## Oryza sativa Os06g0232000 protein (P0479H10.4-1)

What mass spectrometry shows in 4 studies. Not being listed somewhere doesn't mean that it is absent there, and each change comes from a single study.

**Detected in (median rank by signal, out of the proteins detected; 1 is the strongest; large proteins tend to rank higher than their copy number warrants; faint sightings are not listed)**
cultured cells | rank 1000 of 1900 (1 study)
seedling | rank 2000 of 4200 (1 study)
leaf | rank 3000 of 7700 (2 studies, 1000 to 4900)